DNA-directed RNA polymerase II subunit RPB3, putative (PF3D7_0923000) in Plasmodium falciparum

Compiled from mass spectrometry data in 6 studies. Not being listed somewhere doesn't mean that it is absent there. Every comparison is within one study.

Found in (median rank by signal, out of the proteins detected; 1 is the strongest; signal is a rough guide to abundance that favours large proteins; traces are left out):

* asexual blood stage (Plasmodium falciparum with Homo sapiens) [no. 430 of 5900 (1 study)]
* cultured cells (Plasmodium falciparum with Homo sapiens) [no. 350 of 2500 (1 study)]
* gametocytes [no. 540 of 4300 (1 study)]
* cultured cells [no. 800 of 3800 (2 studies, 580 to 1000)]
* stage V gametocytes [no. 720 of 2300 (1 study)]

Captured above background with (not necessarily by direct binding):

* PfSAMS-GFP-BirA pull-down vs wild-type NF54 control pull-down — streptavidin pull-downs from schizont-stage Plasmodium falciparum NF54 parasites cultured in human erythrocytes — 4.6× (n=3)